Txndc9 Thioredoxin domain-containing protein 9 in Mus musculus

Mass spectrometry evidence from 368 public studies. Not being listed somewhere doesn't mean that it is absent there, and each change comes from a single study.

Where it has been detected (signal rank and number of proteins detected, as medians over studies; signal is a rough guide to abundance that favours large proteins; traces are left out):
neural stem cells  rank 960 of 6000 (2 studies, 960 to 970)
C2C12 cells  rank 1400 of 7200 (1 study)
somites  rank 1400 of 7500 (1 study)
pancreatic epithelial cells  rank 1200 of 5400 (1 study)
anterior presomitic mesoderm  rank 1500 of 7500 (1 study)
NSC-34 cells  rank 1400 of 6300 (1 study)
neuroblastoma tumor  rank 1600 of 8200 (2 studies, 1400 to 1900)
hippocampal neurons  rank 1600 of 7300 (2 studies, 1600 to 1700)
primary myoblasts  rank 1500 of 6000 (1 study)
posterior presomitic mesoderm  rank 1800 of 7400 (1 study)
Neuro-2a cells  rank 1800 of 6900 (3 studies, 1400 to 3500)
cortical neurons (Mus musculus with West Nile virus)  rank 1600 of 4800 (1 study)
mIMCD3 cells  rank 1700 of 5400 (1 study)
pluripotent stem cells  rank 1900 of 7000 (1 study)
bone marrow  rank 2000 of 7600 (2 studies, 1400 to 2600)
spleen  rank 2100 of 8100 (7 studies, 1400 to 5200)
small cell lung cancer cells  rank 1800 of 5700 (1 study)
Hoxb8 progenitor cells  rank 1600 of 4800 (1 study)
Pfa1 embryonic fibroblasts  rank 1300 of 2800 (1 study)
brain endothelial cells  rank 2100 of 7200 (1 study)
embryonic stem cells  rank 1700 of 5000 (23 studies, middle half 1500 to 2100)
embryo head  rank 2100 of 7400 (1 study)
morula  rank 1600 of 4300 (2 studies, 1100 to 2200)
cortical astrocytes  rank 2100 of 6500 (1 study)
embryonic cerebral cortex  rank 2000 of 6200 (2 studies, 1500 to 2600)
neocortex  rank 1900 of 5100 (1 study)
peritoneal macrophages  rank 2200 of 6800 (1 study)
muscle stem cells  rank 2200 of 6900 (1 study)
hepatoma cells  rank 2500 of 8600 (1 study)
KPK cells  rank 1600 of 3700 (1 study)
N9 microglia  rank 2100 of 6300 (1 study)
CD8+ T cells  rank 2200 of 6800 (10 studies, middle half 1900 to 2700)
cardiac outflow tract  rank 2200 of 6200 (1 study)
lens fiber cells  rank 1300 of 2300 (1 study)
colon  rank 2600 of 8800 (3 studies, 2600 to 3600)
gonadal white adipocytes  rank 2400 of 7600 (1 study)
MH22a cells  rank 2200 of 6300 (1 study)
peripheral nerve  rank 1500 of 2900 (1 study)
reticulocytes  rank 1500 of 2700 (1 study)
pre-B cells  rank 1600 of 3100 (1 study)
tenocytes  rank 2200 of 6200 (1 study)
NIH-3T3 cells  rank 2200 of 5800 (4 studies, 1200 to 2500)
thymus  rank 2600 of 7900 (2 studies, 2500 to 2700)
spermatocytes  rank 2400 of 7000 (1 study)
dorsal root ganglion  rank 2600 of 7900 (3 studies, 2500 to 2700)
late 2-cell embryo  rank 2100 of 5200 (2 studies, 1900 to 2400)
embryonic fibroblasts  rank 2200 of 5500 (21 studies, middle half 1600 to 2800)
retinal progenitor cells  rank 2100 of 4700 (1 study)
femur  rank 2400 of 6200 (1 study)
hypothalamus  rank 2400 of 6300 (5 studies, 1600 to 2800)
lens  rank 1700 of 3100 (2 studies, 1400 to 2000)
embryo  rank 2300 of 5400 (2 studies, 2100 to 2500)
pericytes  rank 2200 of 5000 (1 study)
CLU177 cells  rank 2000 of 4100 (1 study)
BV-2 cells  rank 2500 of 6100 (4 studies, 1600 to 2800)
Hepa 1-6 cells  rank 2500 of 6100 (2 studies, 2300 to 2700)
cortical neurons  rank 2400 of 5800 (6 studies, 1200 to 4600)
primary hepatocytes  rank 2300 of 4900 (2 studies, 2200 to 2300)
E0771 cells  rank 2500 of 6000 (1 study)
spermatogonia  rank 2800 of 7300 (1 study)
full-grown oocytes  rank 2000 of 3800 (2 studies, 1900 to 2100)
MII oocytes  rank 2400 of 5200 (2 studies, 2000 to 2800)
T-cell blasts  rank 2100 of 4100 (1 study)
Ba/F3 cells  rank 2400 of 5300 (2 studies, 1900 to 2900)
round spermatids  rank 2600 of 6100 (2 studies, 2400 to 2800)
cortex  rank 2700 of 6700 (1 study)
preCFU-E bone marrow progenitors  rank 2200 of 4400 (1 study)
testis  rank 2900 of 7200 (5 studies, 2400 to 3600)
cytotoxic T cells  rank 2800 of 6600 (5 studies, 2100 to 2900)
ovary  rank 3000 of 7900 (1 study)
iKras PDAC cells  rank 2400 of 5100 (1 study)
bone marrow-derived macrophages  rank 2700 of 6300 (5 studies, 2100 to 3400)
blood progenitor cells  rank 3100 of 8300 (1 study)
spinal cord stem cell cultures  rank 3000 of 7700 (1 study)
primary neurons  rank 3300 of 9200 (1 study)
head  rank 2600 of 5800 (1 study)
granulosa cells  rank 2000 of 3200 (1 study)
mammary tumor cells  rank 1800 of 2700 (1 study)
bEnd.3 cells  rank 2500 of 5300 (2 studies, 2400 to 2700)
RAW264.7 cells (Mus musculus with Streptococcus suis)  rank 1900 of 2800 (1 study)
late 1-cell embryo  rank 2500 of 5200 (2 studies, 2200 to 2900)
thalamus  rank 3300 of 8800 (1 study)
cultured microglia  rank 3000 of 7000 (1 study)
oocytes  rank 2100 of 3600 (4 studies, 1100 to 3600)
kidney glomerulus  rank 3400 of 8800 (1 study)
KP-1 cells  rank 2200 of 3600 (1 study)
sciatic nerve  rank 3100 of 7000 (3 studies, 1800 to 5000)
AML12 cells  rank 2300 of 4100 (3 studies, 980 to 2800)
nucleus accumbens  rank 2700 of 5400 (1 study)
MutuDC cells  rank 3000 of 6400 (1 study)
hippocampus  rank 2700 of 5400 (14 studies, middle half 2500 to 3100)
forearm bone  rank 2900 of 6400 (1 study)
CD4+ T cells  rank 2900 of 6100 (5 studies, 1600 to 4300)
natural killer cells  rank 2500 of 4600 (1 study)
paw skin  rank 3100 of 6900 (2 studies, 2400 to 3800)
calvarial osteoblasts  rank 2600 of 4800 (1 study)
blastocyst  rank 2500 of 4400 (3 studies, 2300 to 2600)
T cells  rank 3100 of 6800 (2 studies, 2500 to 3800)
B16 cells  rank 2800 of 5600 (1 study)
pelvis  rank 3000 of 6100 (1 study)
kidney medullary cells  rank 2500 of 4200 (1 study)
CGR8 cells  rank 3000 of 6000 (1 study)
skin fibroblasts  rank 2800 of 5400 (1 study)
cortical cultures  rank 2500 of 4200 (1 study)
bone marrow inflammatory monocytes  rank 3200 of 6700 (1 study)
epididymal white adipose tissue  rank 3100 of 6200 (3 studies, 2300 to 3200)
gonadal adipose tissue  rank 3100 of 6400 (1 study)
skeletal muscle  rank 3400 of 7500 (2 studies, 3300 to 3500)
immortalized macrophages  rank 2800 of 4900 (1 study)
cerebral cortex  rank 3300 of 6900 (6 studies, 2700 to 3900)
immortalized bone marrow-derived macrophages  rank 2600 of 4400 (5 studies, 1700 to 4400)
soleus muscle  rank 2800 of 4900 (4 studies, 2400 to 3600)
IMG microglial cells  rank 3500 of 7700 (2 studies, 3000 to 4000)
LM3 cells  rank 3000 of 5800 (1 study)
gastruloids  rank 2800 of 5000 (1 study)
AML cells  rank 3000 of 5600 (1 study)
glomerulus  rank 3500 of 7400 (2 studies, 2100 to 4800)
cortical cultures (Mus musculus with Human alphaherpesvirus 1)  rank 2600 of 4100 (1 study)
gastrocnemius muscle  rank 2800 of 4700 (2 studies, 2000 to 3500)
diaphragm  rank 3200 of 6100 (1 study)
pancreatic islets  rank 3700 of 8400 (3 studies, 3600 to 4600)
macrophages  rank 3000 of 5500 (2 studies, 2700 to 3400)
right ventricle  rank 2900 of 4900 (3 studies, 2300 to 3400)
colon (Mus musculus with Citrobacter rodentium)  rank 2800 of 4700 (1 study)
pancreatic cancer cells  rank 3500 of 7100 (1 study)
cortico-hippocampal neurons  rank 2600 of 4000 (1 study)
brain  rank 3300 of 6300 (24 studies, middle half 2500 to 3600)
cerebellum  rank 3400 of 6600 (5 studies, 2600 to 4600)
fibroblasts  rank 3300 of 6400 (2 studies, 3200 to 3500)
prefrontal cortex  rank 3000 of 5100 (1 study)
corpus callosum  rank 3000 of 5100 (2 studies, 2300 to 3800)
Pfa1 cells  rank 2700 of 4100 (1 study)
left ventricle  rank 2900 of 4800 (3 studies, 2200 to 3800)
γδT17 cells  rank 3300 of 6100 (1 study)
spinal cord neural stem cells  rank 3100 of 5400 (1 study)
splenic red pulp macrophages  rank 3500 of 6400 (1 study)
striatum  rank 3800 of 7800 (3 studies, 3700 to 4300)
lung  rank 3700 of 7300 (8 studies, middle half 3200 to 4200)
RAW264.7 cells  rank 3100 of 5100 (2 studies, 3000 to 3200)
subcutaneous adipose tissue  rank 3400 of 6200 (2 studies, 1800 to 5000)
cardiomyocytes  rank 3300 of 5800 (2 studies, 2900 to 3700)
brown adipose tissue  rank 3400 of 6000 (3 studies, 3200 to 4800)
activated splenocytes  rank 3100 of 5000 (1 study)
preosteoclasts  rank 3300 of 5600 (1 study)
liver  rank 3400 of 5800 (38 studies, middle half 2900 to 4000)
quadriceps muscle  rank 3000 of 4700 (2 studies, 2400 to 3700)
hepatocytes  rank 3800 of 7100 (2 studies, 3200 to 4400)
intestine  rank 3900 of 7800 (2 studies, 3600 to 4300)
peritoneal exudate cells  rank 3100 of 4700 (1 study)
J774A.1 cells  rank 3400 of 5900 (1 study)
hematopoietic progenitor cells  rank 3600 of 6600 (1 study)
thoracic aorta  rank 4000 of 7900 (1 study)
visceral adipose tissue  rank 3600 of 6300 (2 studies, 2400 to 4800)
colon epithelial cells  rank 3100 of 4700 (1 study)
retina  rank 3700 of 6700 (4 studies, 2700 to 4600)
preMegE bone marrow progenitors  rank 2900 of 4200 (1 study)
pancreatic cancer organoids  rank 3200 of 5100 (1 study)
mini-oocytes  rank 3500 of 6000 (1 study)
heart  rank 3200 of 4900 (7 studies, 2400 to 4300)
subcutaneous white adipose tissue  rank 3600 of 6100 (3 studies, 2600 to 4300)
ML-1 cells  rank 3900 of 7000 (1 study)
lung fibroblasts  rank 4000 of 7100 (1 study)
MEF cells  rank 3400 of 5100 (1 study)
lymph node T cells  rank 4000 of 7000 (1 study)
C2C12 myotubes  rank 3500 of 5400 (2 studies, 2600 to 4500)
stomach  rank 4400 of 8000 (2 studies, 3900 to 4900)
spinal cord macrophages  rank 4500 of 8400 (1 study)
BMA3.1A7 cells  rank 3600 of 5500 (1 study)
lung tumor  rank 3700 of 5500 (1 study)
pancreas  rank 4400 of 7400 (2 studies, 4000 to 4800)
kidney  rank 4400 of 7400 (7 studies, 3900 to 4900)
Th2 cells  rank 4600 of 7200 (2 studies, 4500 to 4700)
small intestine  rank 4500 of 6900 (1 study)
mast cells  rank 4500 of 6600 (1 study)
microglia  rank 4700 of 6800 (4 studies, 3600 to 5800)
forebrain  rank 5000 of 7600 (1 study)
intestinal epithelial cells  rank 5100 of 7300 (1 study)

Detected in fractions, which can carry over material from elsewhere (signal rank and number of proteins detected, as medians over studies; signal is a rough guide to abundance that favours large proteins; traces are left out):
small intestinal epithelial cells, cytosol  rank 940 of 4900 (1 study)
C2C12 cells, cytoplasm  rank 1100 of 6900 (1 study)
bone marrow, cytoplasm  rank 1300 of 7300 (1 study)
stem cells, chromatin  rank 1000 of 4300 (1 study)

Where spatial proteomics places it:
cytoplasm  liver

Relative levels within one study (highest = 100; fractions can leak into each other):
BV-2 cells 100, cultured microglia 86, microglia 17
bone marrow 100, spleen 82, brain 73, skeletal muscle 43, down to large intestine 16
paw skin 100, dorsal root ganglion 96, dorsal spinal cord 68, sciatic nerve 24
fractions of neural stem cells: cytosol 100, whole 59, nucleus 18
fractions of 4T1 cells: large extracellular vesicles 100, blebbisomes 95, 2800 g pellet 80, small extracellular vesicles 75, down to motile vesicles 19

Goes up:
mouse 661W photoreceptor-derived cells; 50 uM H2O2 for 12 h vs untreated: 1.4× (n=3)
primary B cells from mouse lymph nodes, activated in culture; LPS + IL-4 stimulation vs naive: 6.2× (n=3)
primary B cells from mouse lymph nodes; activated vs naive: 5.4× (n=3)
CD19+ B cells sorted from lymph nodes of adult C57BL/6 mice; LPS and IL-4 (24 h) vs naive: 4.9× (n=3)
B cells purified from lymph nodes of adult C57BL/6 mice; anti-CD40 (40 h) vs naive: 2.8× (n=3)
B cells purified from lymph nodes of adult C57BL/6 mice; anti-CD40 + IL-4 (40 h) vs naive: 4.8× (n=3)
B cells purified from lymph nodes of adult C57BL/6 mice; anti-IgM (40 h) vs naive: 5.6× (n=3)
B cells purified from lymph nodes of adult C57BL/6 mice; anti-IgM + anti-CD40 (40 h) vs naive: 6.6× (n=3); this study has 2 more such comparisons
single pre-implantation mouse embryos; FOXO inhibitor vs none, both under mTOR inhibitor for 2 days: 1.6× (n=5)
cytoplasmic fraction of bone marrow cells from INR leukemic mice co-cultured with bone marrow endothelial cells; Compound 27 Elovl1 inhibitor (5 days) vs vehicle: 1.8× (n=3)
primary CD4+ T cells from mice transduced with an empty vector; CD3/CD28 activation for 24 h vs non-stimulated, empty vector: 1.8× (n=4)
primary CD4+ T cells from mice transduced with an empty vector; CD3/CD28 activation for 48 h vs non-stimulated, empty vector: 1.6× (n=4)
CD8+ T cells from wild-type mice; CD3/CD28 stimulation for 48 h vs not stimulated, Foxk1 knockout: 3.6× (n=4)
mouse E14Tg2a embryonic stem cells; serum/LIF steady state vs 2iL ground state: 1.6× (n=3)
epiblast-like cells differentiated for 48 h from mouse J1 embryonic stem cells vs naive mouse J1 embryonic stem cells cultured in 2i/LIF; epiblast-like cells (48 h differentiation) vs naive embryonic stem cells, both wild type: 1.7× (n=3)
mouse embryonic stem cell-derived gastruloids; 48 h vs 0 h: 2.2× (n=3)
mouse embryonic stem cell-derived gastruloids; 72 h vs 0 h: 2.2× (n=3)
mouse embryonic stem cell-derived gastruloids; 96 h vs 0 h: 2.1× (n=3)
mouse embryonic stem cell-derived gastruloids; 120 h vs 0 h: 1.8× (n=3)
heart tissue of mice; heterozygous Chchd10 mutant knock-in vs wild type: 1.4× (n=4)
mouse Hepa1-6 hepatoma cells; 6-AN/Cys@ZIF-8 (24 h) vs untreated: 1.5× (n=4)
organic phase (non-RNA-bound) protein fraction (OOPS) of mouse iKras pancreatic ductal adenocarcinoma cells; Kras G12D induction (doxycycline 24 h) vs uninduced: 1.5× (n=8)
kidney of male mice; ischemia-reperfusion injury vs sham, both on control diet: 1.6× (n=3)
cytoplasmic fraction of livers from 3-month-old C57BL/6 mice; hepatocyte-specific Atg7 knockout vs control: 1.7×
cultured primary mouse mast cells; IL-4 vs untreated: 1.5× (n=4)
cultured primary mouse mast cells; IgE and IL-33 vs untreated: 1.6× (n=4)
cultured primary mouse mast cells; IL-4 and IL-33 vs untreated: 2.3× (n=4)
cultured primary mouse mast cells; IgE, IL-4 and IL-33 vs untreated: 2.3× (n=4)
naive CD4+ T cells purified from spleens of mice; 24 h activation with anti-CD3/CD28 vs resting, young mice: 6.2× (n=3)
primary hepatocytes isolated from liver of adult male C57BL/6NTac mice and 2D-cultured vs liver of adult male C57BL/6NTac mice; 24 h 2D culture of primary hepatocytes vs whole liver: 2.6× (n=8)
mouse RAW264.7 macrophage cell line; IFN-γ and LPS (24 h) vs untreated: 2× (n=3, technical repeats)

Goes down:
primary B cells from mouse lymph nodes, activated in culture; rapamycin vs no rapamycin, both with anti-IgM + anti-CD40 + IL-4: 2.1× (n=3)
splenic CD23+ B cells from mice, purified and stimulated in vitro; TLR9 ligand added vs none, in wild-type B cells stimulated with anti-IgM and anti-CD40: 1.5× (n=4)
splenic CD23+ B cells from mice, purified and stimulated in vitro; TLR9 ligand added vs none, in Rock1 knockout B cells stimulated with anti-IgM and anti-CD40: 1.6× (n=4)
mouse Ba/F3 cells expressing FLT3-ITD with the insertion in the juxtamembrane domain; quizartinib (24 h) vs untreated: 2.6× (n=4)
mouse Ba/F3 cells expressing FLT3-ITD with the insertion in the tyrosine kinase domain; quizartinib (24 h) vs untreated: 2.1× (n=4)
brain of C57BL/6J mice; 4 weeks vs 1 week of age: 1.6× (n=9)
C2C12 mouse myoblast cells; Zbed6 knockout vs wild type: 1.5×
cultured mouse cells with mutant ZNG1 vs cultured mouse cells with wild-type ZNG1; ZNG1 mutant vs wild type, both with Beng50: 1.9× (n=4)
in vitro activated cytotoxic T lymphocytes from mouse, maintained in IL-2; cycloheximide vs none, during 4.5 h anti-CD3 restimulation, wild type: 1.8× (n=4)
in vitro activated cytotoxic T lymphocytes from mouse, maintained in IL-2; cycloheximide vs none, during 4.5 h anti-CD3 restimulation, Usp30 knockout: 1.8× (n=4)
mouse embryonic fibroblasts and early iPSC colonies during reprogramming with Yamanaka factors; CYLD-deficient vs wild-type, day 3 of reprogramming: 2× (n=3)
mouse embryonic fibroblasts with wild-type eIF2α (S/S); 200 nM halofuginone (5 h) vs untreated, in eIF2α S/S cells: 1.4× (n=2)
mouse embryonic fibroblasts with non-phosphorylatable eIF2α (S51A, A/A); 200 nM halofuginone (5 h) vs untreated, in eIF2α A/A cells: 1.3× (n=2)
mouse E14Tg2a embryonic stem cells; CHIR99021 only (PD0325901 withdrawn) for 3 days vs 2iL: 1.8× (n=3)
mouse E14 embryonic stem cells cultured without feeders; hypoxia (2% O2, 7 days) vs normoxia (20% O2): 1.6× (n=2)
mouse E14 embryonic stem cells; mTOR inhibitor (48 h) vs untreated: 1.8× (n=3)
neutrophils differentiated from mouse Hoxb8 cells for 4 days vs mouse Hoxb8 cell-derived progenitors, before differentiation; day 4 neutrophils vs day 0 progenitors, control cells: 5.9× (n=3)
allograft tumors of mouse melanoma cells grown in C57BL/6 mice; Ndufs4 knockout vs non-targeting control: 1.5× (n=4)
oocyte-like cells (mini-oocytes) induced in culture from mouse embryonic stem cells vs fully grown oocytes collected from ovaries of mice; 4F mini-oocytes (day 21) vs in vivo fully grown oocytes: 2.7× (n=3)
oocyte-like cells (mini-oocytes) induced in culture from mouse embryonic stem cells vs fully grown oocytes collected from ovaries of mice; 8F mini-oocytes (day 21) vs in vivo fully grown oocytes: 2.2× (n=3)
conditioned medium of cultured pancreatic cancer cells derived from KPCP mouse tumors; BB94 vs DMSO: 1.6× (n=3)
sorted blood reticulocytes of mice; Maea conditional knockout (Vav1-Cre) vs wild type: 1.4× (n=2)
sorted male germ cells from mouse testis; zygotene vs leptotene spermatocytes: 2.2× (n=3)
sorted male germ cells from mouse testis; early pachytene vs zygotene spermatocytes: 1.5× (n=3)
spleen of C57BL/6J mice; 4 weeks vs 1 week of age: 1.8× (n=10)
spleen of C57BL/6J mice; 8 weeks vs 4 weeks of age: 1.5× (n=10)

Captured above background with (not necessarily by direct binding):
affinity pull-downs from cultured mouse cells; TUBA4A pull-down vs GFP alone: quantified only in TUBA4A bait (n=8)

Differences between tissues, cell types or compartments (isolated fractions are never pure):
extracellular vesicles from mouse 4T1 breast cancer cells; MoVes vs small EVs: 3.5× lower (n=3)
extracellular vesicles from mouse 4T1 breast cancer cells; MoVes vs large EVs: 6× lower (n=3)
Mus musculus; brain capillary fraction vs whole brain lysate: 7.3× lower (n=4)
Mus musculus; kidney vs brain: 1.6× lower (n=2)
Mus musculus; Lgr5-high cells vs Lgr5-low cells: 1.7× lower (n=12)
Mus musculus nuclear extract; lung vs liver, ZT7: 1.5× lower (n=3)
mouse neural stem cells; nucleus vs whole cell input: 3.2× lower (n=4)
mouse neural stem cells; nucleus vs cytosol: 5.6× lower (n=4)
Mus musculus; preCFU-E vs preMegE, both wild type: 1.9× higher (n=3)
Mus musculus T-cell blasts; exosomes vs parental cell lysate: 5.2× lower (n=3)
Mus musculus T-cell blasts; exosomes vs parental cell lysate: 2.3× lower (n=3)

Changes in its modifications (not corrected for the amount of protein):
S221 and/or S223 phosphorylation (Q9CQ79): mouse 3T3-L1 adipocytes differentiated in culture; chronic insulin vs untreated, both insulin-stimulated: 1.9× higher (n=4)